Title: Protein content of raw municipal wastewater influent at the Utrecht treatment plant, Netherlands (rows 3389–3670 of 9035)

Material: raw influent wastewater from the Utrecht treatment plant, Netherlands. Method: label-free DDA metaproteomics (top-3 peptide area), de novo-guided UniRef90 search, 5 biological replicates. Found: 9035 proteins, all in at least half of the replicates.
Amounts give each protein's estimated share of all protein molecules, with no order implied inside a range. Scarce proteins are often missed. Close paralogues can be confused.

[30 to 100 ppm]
Id	Protein	Organism
A0A095Y8T9	Glutamine synthetase	
A0A1C5KT57	Flagellin	
A0A1C5M319	Trifunctional nucleotide phosphoesterase protein YfkN	
A0A1H0S5R2	Catalase	
A0A1H4Q175	Chaperonin GroEL	
A0A1I5V3K4	Electron transfer flavoprotein small subunit	
A0A1Y3C9I0	OmpA-like domain-containing protein	
A0A2G2HE26	Large ribosomal subunit protein uL6	
A0A2S7YR31	SLH domain-containing protein	
A0A2S7ZDV2	SLH domain-containing protein	
A0A315B4S0	Branched chain amino acid ABC transporter substrate-binding protein	
A0A350ZYS4	60 kDa chaperonin	
A0A369VPE8	transketolase	
A0A374CGD5	PorT family protein	
A0A3D1D1A0	RagB/SusD family nutrient uptake outer membrane protein	
A0A3D1HMQ5	galactokinase	
A0A3D1KI14	Aminotransferase	
A0A415SRF2	DUF4988 domain-containing protein	
A0A4Q1A0G3	Band 7 domain-containing protein	
A0A521ZHQ4	Small ribosomal subunit protein uS7	
A0A522A8M4	Phosphoenolpyruvate carboxykinase (ATP)	
A0A5C2G830	IGH c558_heavy__IGHV3-43_IGHD3-10_IGHJ1	Homo sapiens
A0A5P0XYI3	TonB-dependent receptor	
A0A6I1SZF5	TonB-dependent receptor	
A0A6N0LI03	Glutamate dehydrogenase	
A0A6N2SDJ7	Maltose-binding periplasmic proteins/domains	
A0A6N9P8A1	Tryptophanase	
A0A7U6Y330	Dihydroxy-acid dehydratase	
A0A7Y8PUS5	Type IV pilus secretin PilQ family protein	
A0A849B550	OmpA family protein	
A0A8D0LU18	IF rod domain-containing protein	
A0A927U8G2	Theronine dehydrogenase	
A0A928AF60	Phosphoribosylaminoimidazole-succinocarboxamide synthase	
A0A940A142	inositol-3-phosphate synthase	
A0A970JDJ4	Small ribosomal subunit protein uS9	
A0A9D9YQ93	Urease subunit beta	
A0A9E0JRG7	Citrate synthase	
A0A9E0K2Z8	Superoxide dismutase	
AACT_0601	PQQ-dependent dehydrogenase methanol/ethanol family	Arcobacter acticola
AACT_2970	DUF2501 domain-containing protein	Arcobacter acticola
acdA	Acyl-CoA dehydrogenase	Acinetobacter johnsonii
AcdelDRAFT_0724	Cell surface protein	Acidovorax delafieldii
ackA_1	Acetate kinase	Aliarcobacter thereius
ACTBL2	Actin beta like 2	Capra hircus
ahal	Outer membrane protein Aha1	Aeromonas caviae
alaS	Alanine--tRNA ligase	Symbiodinium necroappetens
aldB	Aldehyde dehydrogenase B	Arcobacter acticola
bamA	Outer membrane protein assembly factor BamA	Acinetobacter johnsonii
BHF72_0885	4-alpha-glucanotransferase	Cloacibacterium normanense
BHF72_1625	Cold shock domain-containing protein	Cloacibacterium normanense
CJ673_08055	Major outer membrane protein	Aliarcobacter cryaerophilus
COCNU_09G010140	Glutelin type-A 1	Cocos nucifera
COS-1	Cocosin 1	Cocos nucifera
cspE	Cold shock-like protein CspE	Faucicola osloensis
cvc	Cvc protein	Vicia disperma
cysK	Cysteine synthase	Candidatus Flavonifractor merdipullorum
D3872_14645	Superoxide dismutase	Massilia cavernae
deoD	Uridine phosphorylase	Faecalibacterium duncaniae
dhaK_1	Dihydroxyacetone kinase subunit DhaK	Anaerobutyricum hallii
dnaK	Chaperone protein DnaK	Psychrobacter arcticus
DW043_08680	Collagen triple helix repeat (20 copies)	Phocaeicola vulgatus
DW192_06965	TonB-dependent receptor	Segatella copri
DW193_21250	Cell surface protein	Phocaeicola vulgatus
DW783_00300	DUF4988 domain-containing protein	Phocaeicola vulgatus
echA8	Enoyl-CoA hydratase/isomerase family protein	Roseburia intestinalis
eno	Enolase	Aliarcobacter cryaerophilus
ERS852420_02970	ABC transporter substrate-binding protein	Roseburia faecis
etfA	Electron transfer flavoprotein large subunit	Roseburia faecis
etfB	Electron transfer flavoprotein small subunit	Roseburia intestinalis
EUBREC_1074	Carbohydrate ABC transporter substrate-binding protein	Agathobacter rectalis
F7D42_09650	Lipocalin-like domain-containing protein	Segatella copri
F7D73_14635	Imelysin	Segatella copri
fhs	Formate--tetrahydrofolate ligase	Hominifimenecus microfluidus
FJQ89_22605	Porin	Janthinobacterium tructae
fucA	L-fuculose phosphate aldolase	Blautia wexlerae
fumA	Fumarate hydratase class I	Acinetobacter baumannii
fusA	Elongation factor G	Acinetobacter baylyi
G2HSY4	2-methylaconitate cis-trans isomerase PrpF	
G2HZ04	NADPH-dependent 7-cyano-7-deazaguanine reductase	
galK_1	galactokinase	Bacteroides caccae
gap	Glyceraldehyde-3-phosphate dehydrogenase	Pseudoleptotrichia goodfellowii
GAY12_16695	Cell surface protein	Phocaeicola vulgatus
GAY17_01885	Cell surface protein	Phocaeicola vulgatus
GAY76_06910	DUF4988 domain-containing protein	Phocaeicola vulgatus
gltX	Glutamate--tRNA ligase	Segatella copri
gpmI	2,3-bisphosphoglycerate-independent phosphoglycerate mutase	Phocaeicola vulgatus
greA	Transcription elongation factor GreA	Aliarcobacter cryaerophilus
groEL	Chaperonin GroEL	Bifidobacterium adolescentis
gshB	Glutathione synthetase	Acinetobacter bohemicus
gyrB	DNA gyrase subunit B	Halopseudomonas pachastrellae
gyrB	DNA gyrase subunit B	Aeromonas veronii
gyrB	DNA gyrase subunit B	Tolumonas auensis
HD842_000348	Superoxide dismutase	Massilia aurea
hisD	Histidinol dehydrogenase	Aliarcobacter butzleri
IGKV1-6	Immunoglobulin kappa variable 1-6	Homo sapiens
J2X848	Ketol-acid reductoisomerase (NADP(+))	
JCM15093_1902	DUF3869 domain-containing protein	Bacteroides graminisolvens
katG	Catalase-peroxidase	Acidovorax temperans
L9MAG0	Elongation factor Tu	
LHGZ1_1142	Porin	Laribacter hongkongensis
LOC105171778	11S globulin isoform 3	Sesamum indicum
LOC116239050	SRCR domain-containing protein	Phasianus colchicus
lpdA	Dihydrolipoyl dehydrogenase	Acinetobacter baumannii
LX77_00106	Isocitrase	Gelidibacter algens
M622_01335	Ferritin	Thauera terpenica
MG293_006992	Odontogenic ameloblast-associated protein	Ovis ammon
MM50RIKEN_20990	Membrane protein	Vescimonas coprocola
napA	Nitrate reductase	Aliarcobacter thereius
napD	Chaperone NapD	Aliarcobacter cryaerophilus
nifJ	Pyruvate synthase	Bacteroides stercoris
nifJ	Ferredoxin (Flavodoxin) oxidoreductase	Phocaeicola vulgatus
ompF	Outer membrane protein F	Aeromonas hydrophila
P0DOX8	Immunoglobulin lambda-1 light chain	Homo sapiens
pckA	Phosphoenolpyruvate carboxykinase (ATP)	Eshraghiella crossota
pckA	Phosphoenolpyruvate carboxykinase (ATP)	Lutibacter profundi
pheT	Phenylalanine--tRNA ligase beta subunit	Aliarcobacter cryaerophilus
PKM	Pyruvate kinase	Pongo abelii
porA	Pyruvate:ferredoxin oxidoreductase	Lachnospira eligens
ppdK	Pyruvate phosphate dikinase	Ruminococcus bromii
prpC	Citrate synthase	Craterilacuibacter sinensis
Q90627	Trypsin I-P1	Gallus gallus
queF	NADPH-dependent 7-cyano-7-deazaguanine reductase	Arcobacter caeni
queF	NADPH-dependent 7-cyano-7-deazaguanine reductase	Malaciobacter halophilus
R5ANA2	inositol-3-phosphate synthase	
R5ZTE4	Glutamine synthetase catalytic region	
R6LSW7	Flagellin	
R6N2H0	Small ribosomal subunit protein uS12	
R6Y9T6	inositol-3-phosphate synthase	
R7IJE3	L-fucose isomerase C-terminal domain-containing protein	
RBATCC27255_00881	Dockerin domain-containing protein	Ruminococcus bromii
RP29_06850	Porin	Acidovorax temperans
rplD	Large ribosomal subunit protein uL4	Cloacibacterium normanense
rplJ	Large ribosomal subunit protein uL10	Arcobacter acticola
rplL	Large ribosomal subunit protein bL12	Trichococcus palustris
rplL	Large ribosomal subunit protein bL12	Anaerobium acetethylicum
rplO	Large ribosomal subunit protein uL15	Arcobacter acticola
rplV	Large ribosomal subunit protein uL22	Neisseria wadsworthii
rpsA	30S ribosomal protein S1	Candidatus Ishikawaella capsulata Mpkobe
rpsB	Small ribosomal subunit protein uS2	Segatella copri
rpsE	Small ribosomal subunit protein uS5	Segatella copri
rpsL	Small ribosomal subunit protein uS12	Bacteroides fragilis
rpsL	Small ribosomal subunit protein uS12	Flavobacterium psychrophilum
rpsP	Small ribosomal subunit protein bS16	Acinetobacter baylyi
RUMCAL_00886	Copper amine oxidase domain protein	Ruminococcus callidus
RUMCAL_01492	ABC transporter solute-binding protein	Ruminococcus callidus
RVH43_19265	DUF4988 domain-containing protein	Phocaeicola vulgatus
SAMN02745207_00959	Pyruvate:ferredoxin oxidoreductase	Clostridium grantii
SAMN02745977_00564	Starvation-inducible DNA-binding protein	Brachymonas denitrificans
SAMN02745977_01350	Phosphate-binding protein PstS	Brachymonas denitrificans
SAMN04489708_11545	RNA recognition motif. (A.k.a. RRM RBD or RNP domain)	Paracidovorax cattleyae
SAMN05216221_0456	Aconitate hydratase	Pseudomonas oryzae
SAMN05216375_101137	Solute-binding protein family 5 domain-containing protein	Trichococcus ilyis
scpA	methylmalonyl-CoA mutase	Phocaeicola vulgatus
serS	serine--tRNA ligase	Blautia obeum
SUBVAR_04588	NIF system FeS cluster assembly NifU N-terminal domain-containing protein	Subdoligranulum variabile
SUBVAR_07360	ABC transporter solute-binding protein	Subdoligranulum variabile
TCM_012673	21 kDa seed protein	Theobroma cacao
TCM_031073	2S albumin storage protein putative	Theobroma cacao
thrS	Threonine--tRNA ligase	Segatella copri
tig	Trigger factor	Brachymonas denitrificans
tkt	Transketolase	Aliarcobacter cryaerophilus
Tpal_388	Aldehyde-alcohol dehydrogenase	Trichococcus palustris
TRITD_5Av1G217150	Cupin type-1 domain-containing protein	Triticum turgidum
trxB	Thioredoxin reductase	Cloacibacterium normanense
tuf	Elongation factor Tu	Parabacteroides distasonis
UniRef100_UPI00083A21C6	maltoporin	
UniRef100_UPI0008D928EA	pyruvate:ferredoxin (flavodoxin) oxidoreductase	
UniRef100_UPI000C22B567	hypothetical protein	
UniRef100_UPI000D1360E2	2 3 4 5-tetrahydropyridine-2 6-dicarboxylate N-succinyltransferase	
UniRef100_UPI000E4B8909	cell surface protein	
UniRef100_UPI000F890783	porin Omp38	
UniRef100_UPI0013DD942F	pyruvate dehydrogenase (acetyl-transferring) homodimeric type	
UniRef100_UPI00155E31D0	pyruvate:ferredoxin (flavodoxin) oxidoreductase	
UniRef100_UPI00189740C9	pyruvate:ferredoxin (flavodoxin) oxidoreductase	
UniRef100_UPI00189F30BB	hypothetical protein	
UniRef100_UPI001C08A484	hypothetical protein	
UniRef100_UPI001C3890BF	cell surface protein	
UniRef100_UPI001C38A191	cell surface protein	
UniRef100_UPI001CCAF996	DUF4988 domain-containing protein	
UniRef100_UPI001F33A486	DUF4988 domain-containing protein	
UniRef100_UPI001F3928C7	cell surface protein	
UniRef100_UPI0021B29332	major outer membrane protein	
UniRef100_UPI0022E7855F	hypothetical protein	
UniRef100_UPI0024099D4F	carboxypeptidase-like regulatory domain-containing protein	
UniRef100_UPI00280A521D	hypothetical protein	
UniRef100_UPI00296755E6	porin Omp38	
UniRef100_UPI0029B03D34	ketol-acid reductoisomerase	
UniRef100_UPI002B469594	porin	
UniRef100_UPI002B4A5198	maltoporin	
UniRef90_UPI00029AEFBD	elongation factor Tu	
UniRef90_UPI0003454F37	TAT-dependent nitrous-oxide reductase	
UniRef90_UPI00047A3407	polyribonucleotide nucleotidyltransferase	
UniRef90_UPI00100C0301	phosphoribosylformylglycinamidine synthase subunit PurL	
UniRef90_UPI0011072E26	Ig-like domain-containing protein	
UniRef90_UPI00116AA22A	NADP-specific glutamate dehydrogenase	
UniRef90_UPI00125F2140	major outer membrane protein	
UniRef90_UPI0012E0C48E	2S Albumin protein	
UniRef90_UPI00149061D9	porin Omp33-36	
UniRef90_UPI001919DE46	peptidylprolyl isomerase	
UniRef90_UPI001AE00AB9	porin	
UniRef90_UPI001B330DC8	branched-chain amino acid ABC transporter substrate-binding protein	
UniRef90_UPI001C08A484	hypothetical protein	
UniRef90_UPI001C0D6B15	cell surface protein	
UniRef90_UPI001C703A87	L-threonine dehydrogenase	
UniRef90_UPI001CFC46C1	heavy chain of 1D8	
UniRef90_UPI001D137424	VIT domain-containing protein	
UniRef90_UPI001E694A26	provicilin-like	
UniRef90_UPI00209EE482	deleted in malignant brain tumors 1 protein-like	
UniRef90_UPI0021A4D28E	molecular chaperone DnaK	
UniRef90_UPI0021B2695B	flagellar hook-basal body complex protein	
UniRef90_UPI0021B29332	major outer membrane protein	
UniRef90_UPI002243CEAF	phosphoglycerate kinase	
UniRef90_UPI0022B99AED	AMIN domain-containing protein	
UniRef90_UPI0022C4606B	OmpA family protein	
UniRef90_UPI00232C3028	hypothetical protein	
UniRef90_UPI002413EA0C	30S ribosomal protein S12	
UniRef90_UPI0024317675	acetyl-CoA hydrolase/transferase C-terminal domain-containing protein	
UniRef90_UPI0024467726	hypothetical protein	
UniRef90_UPI0025D70FB3	OmpA family protein	
UniRef90_UPI0026201E4D	NADP-specific glutamate dehydrogenase	
UniRef90_UPI0026341DB1	transketolase	
UniRef90_UPI00273BF76D	OmpA family protein	
UniRef90_UPI0028A07DAA	extracellular solute-binding protein	
UniRef90_UPI00294105FA	cupin domain-containing protein	
UniRef90_UPI0029A5CDDA	aldehyde dehydrogenase family protein	
UniRef90_UPI002B410422	aspartate-semialdehyde dehydrogenase	
UniRef90_UPI00307C3B00	acetyl-CoA C-acetyltransferase	
waaD	ADP-L-glycero-D-manno-heptose-6-epimerase	Arcobacter porcinus
waaD	ADP-L-glycero-D-manno-heptose-6-epimerase	Aliarcobacter butzleri

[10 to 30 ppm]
Gene or accession	Description	Organism
A0A0J0YAD6	Transcription termination/antitermination protein NusA	
A0A143XPB9	Adenylosuccinate synthetase	
A0A2U0E3A6	SusC/RagA family TonB-linked outer membrane protein	
A0A3R6U6C8	SusC/RagA family TonB-linked outer membrane protein	
A0A416Z7C4	Histidine ammonia-lyase	
A0A494T0G0	Biotin synthase	
A0A7Y3A6Z7	Glutamate dehydrogenase	
ALDOA	Fructose-bisphosphate aldolase	Gallus gallus
APOA1	Apolipoprotein A-I	Gallus gallus
bioB	Biotin synthase	Aliarcobacter cibarius
DW038_13650	Flagellin	Agathobacter rectalis
ETQ85_07645	Nitrous-oxide reductase	Zoogloea oleivorans
ETQ85_09875	Superoxide dismutase	Zoogloea oleivorans
F7D25_12370	DUF5115 domain-containing protein	Segatella copri
gap	Glyceraldehyde-3-phosphate dehydrogenase	Halolactibacillus miurensis
GPI	Glucose-6-phosphate isomerase	Gallus gallus
GPI	Glucose-6-phosphate isomerase	Meleagris gallopavo
GPI	Glucose-6-phosphate isomerase	Coturnix japonica
GSF12_02225	Porin	Faucicola osloensis
H9Q79_00955	Pyruvate phosphate dikinase	Wansuia hejianensis
HMPREF9695_00048	ABC transporter domain-containing protein	Afipia broomeae
LG45_12140	Outer membrane insertion C-signal	Flavobacterium aquatile
pgk	Phosphoglycerate kinase	Agathobacter rectalis
Ppro_0554	Iron-containing alcohol dehydrogenase	Pelobacter propionicus
RCJMB04_1c14	Glucose-6-phosphate isomerase	Gallus gallus
RN605_01100	Porin family protein	Flavobacterium capsici
rplL	Large ribosomal subunit protein bL12	Aquella oligotrophica
rpsL	Small ribosomal subunit protein uS12	Acinetobacter baylyi
rpsL	Small ribosomal subunit protein uS12	Amnimonas aquatica
SAMN02745977_01699	Nitrite reductase (NO-forming) / hydroxylamine reductase	Brachymonas denitrificans
SAMN05660918_1748	Thrombospondin type 3 repeat-containing protein	Flavobacterium terrigena
tpiA	Triosephosphate isomerase	Faecalibacterium prausnitzii
tuf	Elongation factor Tu	Gracilibacillus boraciitolerans
ugpC	Oligosaccharides import ATP-binding protein MsmX	Streptococcus suis
UniRef100_UPI0008251A81	biotin synthase	
UniRef100_UPI000D01F791	biotin synthase	
UniRef100_UPI000D37E626	OmpA family protein	
UniRef100_UPI0010FDE6B0	biotin synthase	
UniRef100_UPI0018DF53AD	biotin synthase	
UniRef100_UPI001CF20C26	carbohydrate porin	
UniRef100_UPI001F4B826F	chaperonin GroEL	
UniRef100_UPI0021B298FC	biotin synthase	
UniRef100_UPI0021B3364D	biotin synthase	
UniRef100_UPI0021B48A70	biotin synthase	
UniRef100_UPI0021B4E8B9	biotin synthase	
UniRef100_UPI0021B4EBAD	biotin synthase	
UniRef100_UPI00286EC821	chaperonin GroEL	
UniRef90_UPI00084637FA	myosin-4	
UniRef90_UPI001030043F	hypothetical protein	
UniRef90_UPI001C470159	PL29 family lyase N-terminal domain-containing protein	
UniRef90_UPI0022221670	type I glyceraldehyde-3-phosphate dehydrogenase	
UniRef90_UPI00280C2900	PL29 family lyase N-terminal domain-containing protein	
UniRef90_UPI002FD96FA3	porin	